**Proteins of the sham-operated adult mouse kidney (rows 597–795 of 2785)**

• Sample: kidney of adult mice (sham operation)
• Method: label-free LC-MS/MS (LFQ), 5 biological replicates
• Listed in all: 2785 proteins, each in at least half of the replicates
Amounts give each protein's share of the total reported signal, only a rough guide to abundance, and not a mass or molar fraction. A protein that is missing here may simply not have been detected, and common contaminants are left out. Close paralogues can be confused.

| symbol | accession | protein | share (%) | seen in |
| --- | --- | --- | --- | --- |
| Dars1 | Q922B2 | Aspartate--tRNA ligase, cytoplasmic | 0.026 | 5/5 |
| Sugct | Q7TNE1 | Succinyl-CoA:glutarate CoA-transferase | 0.026 | 5/5 |
| Rpl14 | Q9CR57 | Large ribosomal subunit protein eL14 | 0.026 | 5/5 |
| Hnrnpl | Q8R081 | Heterogeneous nuclear ribonucleoprotein L | 0.026 | 5/5 |
| Anxa6 | P14824 | Annexin A6 | 0.026 | 5/5 |
| Mtco1 | P00397 | Cytochrome c oxidase subunit 1 | 0.026 | 5/5 |
| Psmd2 | Q8VDM4 | 26S proteasome non-ATPase regulatory subunit 2 | 0.026 | 5/5 |
| Rpl24 | Q8BP67 | Large ribosomal subunit protein eL24 | 0.026 | 5/5 |
| Ywhag | P61982 | 14-3-3 protein gamma | 0.026 | 5/5 |
| Rplp2 | P99027 | Large ribosomal subunit protein P2 | 0.026 | 5/5 |
| Srsf2 | Q62093 | Serine/arginine-rich splicing factor 2 | 0.026 | 5/5 |
| Aacs | Q9D2R0 | Acetoacetyl-CoA synthetase | 0.026 | 5/5 |
| Atp6v1f | Q9D1K2 | V-type proton ATPase subunit F | 0.025 | 5/5 |
| Rac1/Rac3 | P63001 | Ras-related C3 botulinum toxin substrate 1 | 0.025 | 5/5 |
| Tpt1 | P63028 | Translationally-controlled tumor protein | 0.025 | 5/5 |
| Slco1a1 | Q9QXZ6 | Solute carrier organic anion transporter family member 1A1 | 0.025 | 5/5 |
| Nit1 | Q8VDK1 | Deaminated glutathione amidase | 0.025 | 5/5 |
| Cda | P56389 | Cytidine deaminase | 0.025 | 5/5 |
| Aspdh | Q9DCQ2 | Aspartate dehydrogenase domain-containing protein | 0.025 | 5/5 |
| Iqgap1 | Q9JKF1 | Ras GTPase-activating-like protein IQGAP1 | 0.025 | 5/5 |
| Snd1 | Q78PY7 | Staphylococcal nuclease domain-containing protein 1 | 0.025 | 5/5 |
| Rps17 | P63276 | Small ribosomal subunit protein eS17 | 0.025 | 5/5 |
| Cd36 | Q08857 | Platelet glycoprotein 4 | 0.025 | 5/5 |
| Tmt1a | Q8C6B0 | Methyltransferase like 7A1 | 0.025 | 5/5 |
| Atp6v1d | P57746 | V-type proton ATPase subunit D | 0.025 | 5/5 |
| Lgals1 | P16045 | Galectin-1 | 0.025 | 5/5 |
| Slc22a12 | Q8CFZ5 | Solute carrier family 22 member 12 | 0.025 | 5/5 |
| Actr3 | Q99JY9 | Actin-related protein 3 | 0.025 | 5/5 |
| Atp5mf | P56135 | ATP synthase F(0) complex subunit f, mitochondrial | 0.025 | 5/5 |
| Cct6a | P80317 | T-complex protein 1 subunit zeta | 0.025 | 5/5 |
| Nme1 | P15532 | Nucleoside diphosphate kinase A | 0.025 | 5/5 |
| Sepsecs | Q6P6M7 | O-phosphoseryl-tRNA(Sec) selenium transferase | 0.025 | 5/5 |
| Tmt1a2 | Q5I0W6 | Methyltransferase like 7A2 | 0.024 | 5/5 |
| Ddost | O54734 | Dolichyl-diphosphooligosaccharide--protein glycosyltransferase 48 kDa subunit | 0.024 | 5/5 |
| Cse1l | Q9ERK4 | Exportin-2 | 0.024 | 5/5 |
| Rpl35 | Q6ZWV7 | Large ribosomal subunit protein uL29 | 0.024 | 5/5 |
| Gclm | O09172 | Glutamate--cysteine ligase regulatory subunit | 0.024 | 5/5 |
| Atp6v1c1 | Q9Z1G3 | V-type proton ATPase subunit C 1 | 0.024 | 5/5 |
| Ddt | O35215 | D-dopachrome decarboxylase | 0.024 | 5/5 |
| Mmut | P16332 | Methylmalonyl-CoA mutase, mitochondrial | 0.024 | 5/5 |
| Copb1 | Q9JIF7 | Coatomer subunit beta | 0.024 | 5/5 |
| Npm1 | Q61937 | Nucleophosmin | 0.024 | 5/5 |
| Gpx4 | O70325 | Phospholipid hydroperoxide glutathione peroxidase GPX4 | 0.024 | 5/5 |
| Macroh2a1 | Q9QZQ8 | Core histone macro-H2A.1 | 0.024 | 5/5 |
| Ftl1 | P29391 | Ferritin light chain 1 | 0.024 | 5/5 |
| Ndufs7 | Q9DC70 | NADH dehydrogenase [ubiquinone] iron-sulfur protein 7, mitochondrial | 0.024 | 5/5 |
| Auh | Q9JLZ3 | Methylglutaconyl-CoA hydratase, mitochondrial | 0.024 | 5/5 |
| Slc67a1 | Q78KK3 | Solute carrier family 22 member 18 | 0.023 | 5/5 |
| Slc12a1 | P55014 | Solute carrier family 12 member 1 | 0.023 | 5/5 |
| Dmgdh | Q9DBT9 | Dimethylglycine dehydrogenase, mitochondrial | 0.023 | 5/5 |
| Arpc4 | P59999 | Actin-related protein 2/3 complex subunit 4 | 0.023 | 5/5 |
| Bckdha | P50136 | 2-oxoisovalerate dehydrogenase subunit alpha, mitochondrial | 0.023 | 5/5 |
| Glo1 | Q9CPU0 | Lactoylglutathione lyase | 0.023 | 5/5 |
| Entpd5 | Q9WUZ9 | Ectonucleoside triphosphate diphosphohydrolase 5 | 0.023 | 5/5 |
| Aqp1 | Q02013 | Aquaporin-1 | 0.023 | 5/5 |
| Ptms | Q9D0J8 | Parathymosin | 0.023 | 5/5 |
| Tuba4a | P68368 | Tubulin alpha-4A chain | 0.023 | 5/5 |
| Psmd11 | Q8BG32 | 26S proteasome non-ATPase regulatory subunit 11 | 0.023 | 5/5 |
| Mettl26 | Q9DCS2 | Methyltransferase-like 26 | 0.023 | 5/5 |
| Slc22a1 | O08966 | Solute carrier family 22 member 1 | 0.023 | 5/5 |
| Slc4a1 | P04919 | Band 3 anion transport protein | 0.023 | 5/5 |
| Mlec | Q6ZQI3 | Malectin | 0.023 | 5/5 |
| Atp5f1e | P56382 | ATP synthase F(1) complex subunit epsilon, mitochondrial | 0.023 | 5/5 |
| Pls3 | Q99K51 | Plastin-3 | 0.023 | 5/5 |
| Bcap31 | Q61335 | B-cell receptor-associated protein 31 | 0.023 | 5/5 |
| H1-4 | P43274 | Histone H1.4 | 0.023 | 5/5 |
| Ppp2ca | P63330 | Serine/threonine-protein phosphatase 2A catalytic subunit alpha isoform | 0.023 | 5/5 |
| Adk | P55264 | Adenosine kinase | 0.022 | 5/5 |
| Ndufa5 | Q9CPP6 | NADH dehydrogenase [ubiquinone] 1 alpha subcomplex subunit 5 | 0.022 | 5/5 |
| Pm20d1 | Q8C165 | N-fatty-acyl-amino acid synthase/hydrolase PM20D1 | 0.022 | 5/5 |
| Ttr | P07309 | Transthyretin | 0.022 | 5/5 |
| Rpl32 | P62911 | Large ribosomal subunit protein eL32 | 0.022 | 5/5 |
| Uap1l1 | Q3TW96 | UDP-N-acetylhexosamine pyrophosphorylase-like protein 1 | 0.022 | 5/5 |
| Rap1b | Q99JI6 | Ras-related protein Rap-1b | 0.022 | 5/5 |
| Rnh1 | Q91VI7 | Ribonuclease inhibitor | 0.022 | 5/5 |
| Pgd | Q9DCD0 | 6-phosphogluconate dehydrogenase, decarboxylating | 0.022 | 5/5 |
| Cdc42 | P60766 | Cell division control protein 42 homolog | 0.022 | 5/5 |
| Pdia6 | Q922R8 | Protein disulfide-isomerase A6 | 0.022 | 5/5 |
| Them7 | Q9DCP4 | Novel Thioesterase superfamily domain and Saposin A-type domain containing protein (0610012H03Rik) | 0.022 | 5/5 |
| Eci3 | Q78JN3 | Enoyl-CoA delta isomerase 3, peroxisomal | 0.022 | 5/5 |
| Anxa7 | Q07076 | Annexin A7 | 0.022 | 5/5 |
| Iars2 | Q8BIJ6 | Isoleucine--tRNA ligase, mitochondrial | 0.022 | 5/5 |
| Mylk | Q6PDN3 | Myosin light chain kinase, smooth muscle | 0.022 | 5/5 |
| Alad | P10518 | Delta-aminolevulinic acid dehydratase | 0.022 | 5/5 |
| Rpl17 | Q9CPR4 | Large ribosomal subunit protein uL22 | 0.022 | 5/5 |
| Ap2m1 | P84091 | AP-2 complex subunit mu | 0.022 | 5/5 |
| Rpl21 | O09167 | Large ribosomal subunit protein eL21 | 0.022 | 5/5 |
| Rps26 | P62855 | Small ribosomal subunit protein eS26 | 0.022 | 5/5 |
| Ndufb4 | Q9CQC7 | NADH dehydrogenase [ubiquinone] 1 beta subcomplex subunit 4 | 0.022 | 5/5 |
| Myo1c | Q9WTI7 | Unconventional myosin-Ic | 0.022 | 5/5 |
| Pyroxd2 | Q3U4I7 | Pyridine nucleotide-disulfide oxidoreductase domain-containing protein 2 | 0.021 | 5/5 |
| Ywhah | P68510 | 14-3-3 protein eta | 0.021 | 5/5 |
| Igkc | P01837 | Immunoglobulin kappa constant | 0.021 | 5/5 |
| Rps15 | P62843 | Small ribosomal subunit protein uS19 | 0.021 | 5/5 |
| Cpox | P36552 | Oxygen-dependent coproporphyrinogen-III oxidase, mitochondrial | 0.021 | 5/5 |
| Itgb1 | P09055 | Integrin beta-1 | 0.021 | 5/5 |
| Ptbp1 | P17225 | Polypyrimidine tract-binding protein 1 | 0.021 | 5/5 |
| Psma3 | O70435 | Proteasome subunit alpha type-3 | 0.021 | 5/5 |
| Rpl27a | P14115 | Large ribosomal subunit protein uL15 | 0.02 | 5/5 |
| Uqcrh | P99028 | Cytochrome b-c1 complex subunit 6, mitochondrial | 0.02 | 5/5 |
| Dnaja1 | P63037 | DnaJ homolog subfamily A member 1 | 0.02 | 5/5 |
| Tecr | Q9CY27 | Very-long-chain enoyl-CoA reductase | 0.02 | 5/5 |
| Slc22a30 | Q96LX3 | Solute carrier family 22, member 30 | 0.02 | 5/5 |
| Actr2 | P61161 | Actin-related protein 2 | 0.02 | 5/5 |
| Rpn2 | Q9DBG6 | Dolichyl-diphosphooligosaccharide--protein glycosyltransferase subunit 2 | 0.02 | 5/5 |
| Slc25a1 | Q8JZU2 | Tricarboxylate transport protein, mitochondrial | 0.02 | 5/5 |
| Sec31a | Q3UPL0 | Protein transport protein Sec31A | 0.02 | 5/5 |
| Mtatp8 | P03930 | ATP synthase F(0) complex subunit 8 | 0.02 | 5/5 |
| Rtcb | Q99LF4 | RNA-splicing ligase RtcB homolog | 0.02 | 5/5 |
| Ctsd | P18242 | Cathepsin D | 0.02 | 5/5 |
| Fkbp4 | P30416 | Peptidyl-prolyl cis-trans isomerase FKBP4 | 0.019 | 5/5 |
| Rps25 | P62852 | Small ribosomal subunit protein eS25 | 0.019 | 5/5 |
| Pcbp1 | P60335 | Poly(rC)-binding protein 1 | 0.019 | 5/5 |
| Glg1 | Q61543 | Golgi apparatus protein 1 | 0.019 | 5/5 |
| Qprt | Q91X91 | Nicotinate-nucleotide pyrophosphorylase [carboxylating] | 0.019 | 5/5 |
| Ndufv2 | Q9D6J6 | NADH dehydrogenase [ubiquinone] flavoprotein 2, mitochondrial | 0.019 | 5/5 |
| Anp32a | O35381 | Acidic leucine-rich nuclear phosphoprotein 32 family member A | 0.019 | 5/5 |
| Ndufb8 | Q9D6J5 | NADH dehydrogenase [ubiquinone] 1 beta subcomplex subunit 8, mitochondrial | 0.019 | 5/5 |
| Rab6a/Rab6b | P35279 | Ras-related protein Rab-6A | 0.019 | 5/5 |
| Ndufc2 | Q9CQ54 | NADH dehydrogenase [ubiquinone] 1 subunit C2 | 0.019 | 5/5 |
| Hacd2 | Q9D3B1 | Very-long-chain (3R)-3-hydroxyacyl-CoA dehydratase 2 | 0.019 | 5/5 |
| Papss2 | O88428 | Bifunctional 3'-phosphoadenosine 5'-phosphosulfate synthase 2 | 0.019 | 5/5 |
| Fxyd2 | Q04646 | Sodium/potassium-transporting ATPase subunit gamma | 0.019 | 5/5 |
| Nono | Q99K48 | Non-POU domain-containing octamer-binding protein | 0.019 | 5/5 |
| Uqcr10 | Q8R1I1 | Cytochrome b-c1 complex subunit 9 | 0.019 | 5/5 |
| Anxa11 | P97384 | Annexin A11 | 0.019 | 5/5 |
| Coq9 | Q8K1Z0 | Ubiquinone biosynthesis protein COQ9, mitochondrial | 0.019 | 5/5 |
| Cmpk1 | Q9DBP5 | UMP-CMP kinase | 0.019 | 5/5 |
| Serpinc1 | P32261 | Antithrombin-III | 0.019 | 5/5 |
| Aspa | Q8R3P0 | Aspartoacylase | 0.019 | 5/5 |
| Pdcd6ip | Q9WU78 | Programmed cell death 6-interacting protein | 0.019 | 5/5 |
| Ahsg | P29699 | Alpha-2-HS-glycoprotein | 0.019 | 5/5 |
| Ube2n | P61089 | Ubiquitin-conjugating enzyme E2 N | 0.018 | 5/5 |
| Ptges3 | Q9R0Q7 | Prostaglandin E synthase 3 | 0.018 | 5/5 |
| Umod | Q91X17 | Uromodulin | 0.018 | 5/5 |
| Nipsnap2 | O55126 | Protein NipSnap homolog 2 | 0.018 | 5/5 |
| Ddx3x/D1Pas1 | Q62167 | ATP-dependent RNA helicase DDX3X | 0.018 | 5/5 |
| Copb2 | O55029 | Coatomer subunit beta' | 0.018 | 5/5 |
| Atp5mk | Q78IK2 | ATP synthase F(0) complex subunit k, mitochondrial | 0.018 | 5/5 |
| Ptgr3 | Q8BGC4 | Prostaglandin reductase-3 | 0.018 | 5/5 |
| Ugt3a1 | Q3UP75 | UDP-glucuronosyltransferase 3A1 | 0.018 | 5/5 |
| Slc23a1 | Q9Z2J0 | Solute carrier family 23 member 1 | 0.018 | 5/5 |
| Ptges2 | Q8BWM0 | Prostaglandin E synthase 2 | 0.018 | 5/5 |
| Capzb | A2AMW0 | F-actin-capping protein subunit beta | 0.018 | 5/5 |
| Nceh1 | Q8BLF1 | Neutral cholesterol ester hydrolase 1 | 0.018 | 5/5 |
| Rtn3 | Q9ES97 | Reticulon-3 | 0.018 | 5/5 |
| Rpl22 | P67984 | Large ribosomal subunit protein eL22 | 0.018 | 5/5 |
| L2hgdh | Q91YP0 | L-2-hydroxyglutarate dehydrogenase, mitochondrial | 0.018 | 5/5 |
| Pa2g4 | P50580 | Proliferation-associated protein 2G4 | 0.018 | 5/5 |
| Hnrnph1 | O35737 | Heterogeneous nuclear ribonucleoprotein H | 0.018 | 5/5 |
| Blvrb | Q923D2 | Flavin reductase (NADPH) | 0.018 | 5/5 |
| Rrbp1 | Q99PL5 | Ribosome-binding protein 1 | 0.018 | 5/5 |
| Iah1 | Q9DB29 | Isoamyl acetate-hydrolyzing esterase 1 homolog | 0.018 | 5/5 |
| Ndufb7 | Q9CR61 | NADH dehydrogenase [ubiquinone] 1 beta subcomplex subunit 7 | 0.017 | 5/5 |
| Ugt2b38 | Q91WH2 | glucuronosyltransferase | 0.017 | 5/5 |
| Adhfe1 | Q8R0N6 | Hydroxyacid-oxoacid transhydrogenase, mitochondrial | 0.017 | 5/5 |
| Gm2a | Q60648 | Ganglioside GM2 activator | 0.017 | 5/5 |
| Gstt1 | Q64471 | Glutathione S-transferase theta-1 | 0.017 | 5/5 |
| Slc34a1 | Q60825 | Sodium-dependent phosphate transport protein 2A | 0.017 | 5/5 |
| Gls | D3Z7P3 | Glutaminase kidney isoform, mitochondrial | 0.017 | 5/5 |
| Timm50 | Q9D880 | Mitochondrial import inner membrane translocase subunit TIM50 | 0.017 | 5/5 |
| Ctsb | P10605 | Cathepsin B | 0.017 | 5/5 |
| Atad3a | Q925I1 | ATPase family AAA domain-containing protein 3A | 0.017 | 5/5 |
| Nid2 | O88322 | Nidogen-2 | 0.017 | 5/5 |
| Sars1 | P26638 | Serine--tRNA ligase, cytoplasmic | 0.017 | 5/5 |
| Cand1 | Q6ZQ38 | Cullin-associated NEDD8-dissociated protein 1 | 0.017 | 5/5 |
| Sdhd | Q9CXV1 | Succinate dehydrogenase [ubiquinone] cytochrome b small subunit, mitochondrial | 0.017 | 5/5 |
| Blmh | Q8R016 | Bleomycin hydrolase | 0.017 | 5/5 |
| Sltm | Q8CH25 | SAFB-like transcription modulator | 0.017 | 4/5 |
| Hnrnpa0 | Q9CX86 | Heterogeneous nuclear ribonucleoprotein A0 | 0.017 | 5/5 |
| Bcat2 | O35855 | Branched-chain-amino-acid aminotransferase, mitochondrial | 0.017 | 5/5 |
| Apoa4 | P06728 | Apolipoprotein A-IV | 0.017 | 5/5 |
| Ndufab1 | Q9CR21 | Acyl carrier protein, mitochondrial | 0.017 | 5/5 |
| Kyat1 | Q8BTY1 | Kynurenine--oxoglutarate transaminase 1 | 0.017 | 5/5 |
| Hsph1 | Q61699 | Heat shock protein 105 kDa | 0.017 | 5/5 |
| Eprs1 | Q8CGC7 | Bifunctional glutamate/proline--tRNA ligase | 0.017 | 5/5 |
| Lta4h | P24527 | Leukotriene A-4 hydrolase | 0.017 | 5/5 |
| Dpp4 | P28843 | Dipeptidyl peptidase 4 | 0.017 | 5/5 |
| Shmt1 | P50431 | Serine hydroxymethyltransferase, cytosolic | 0.017 | 5/5 |
| Rps15a | P62245 | Small ribosomal subunit protein uS8 | 0.017 | 5/5 |
| Hnrnpc | Q9Z204 | Heterogeneous nuclear ribonucleoproteins C1/C2 | 0.017 | 5/5 |
| Ndufs4 | Q9CXZ1 | NADH dehydrogenase [ubiquinone] iron-sulfur protein 4, mitochondrial | 0.017 | 5/5 |
| Slc25a15 | Q9WVD5 | Mitochondrial ornithine transporter 1 | 0.017 | 5/5 |
| Sacm1l | Q9EP69 | Phosphatidylinositol-3-phosphatase SAC1 | 0.017 | 5/5 |
| Itga6 | Q61739 | Integrin alpha-6 | 0.017 | 5/5 |
| Ap3b1 | Q9Z1T1 | AP-3 complex subunit beta-1 | 0.016 | 5/5 |
| Acadsb | Q9DBL1 | Short/branched chain specific acyl-CoA dehydrogenase, mitochondrial | 0.016 | 5/5 |
| Nat8f3/Nat8f7 | Q9JIY8 | N-acetyltransferase family 8 member 3 | 0.016 | 5/5 |
| Rpl34 | Q9D1R9 | Large ribosomal subunit protein eL34 | 0.016 | 5/5 |
| Tmt1b | Q9DD20 | Thiol S-methyltransferase TMT1B | 0.016 | 5/5 |
| Gpm6a | P35802 | Neuronal membrane glycoprotein M6-a | 0.016 | 5/5 |
| Fech | P22315 | Ferrochelatase, mitochondrial | 0.016 | 5/5 |
| Pdxk | Q8K183 | Pyridoxal kinase | 0.016 | 5/5 |
| Dpysl2 | O08553 | Dihydropyrimidinase-related protein 2 | 0.016 | 5/5 |
| Eif3c | Q8R1B4 | Eukaryotic translation initiation factor 3 subunit C | 0.016 | 5/5 |
| Myo7b | Q99MZ6 | Unconventional myosin-VIIb | 0.016 | 5/5 |
| Fabp3 | P11404 | Fatty acid-binding protein, heart | 0.016 | 5/5 |
| Myh10 | Q61879 | Myosin-10 | 0.016 | 5/5 |
| Psmb5 | O55234 | Proteasome subunit beta type-5 | 0.016 | 5/5 |